**sdr16c5a – Short chain dehydrogenase/reductase family 16C, member 5a in Danio rerio [A8E7S3]**

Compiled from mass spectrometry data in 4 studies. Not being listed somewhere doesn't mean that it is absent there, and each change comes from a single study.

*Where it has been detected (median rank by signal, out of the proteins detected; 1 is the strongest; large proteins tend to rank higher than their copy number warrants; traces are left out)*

- PAC2 cells  rank 1500 of 6400 (1 study)
- embryo  rank 2300 of 3800 (1 study)
- larva  rank 3500 of 6000 (1 study)
- larval trunk  rank 3400 of 5700 (1 study)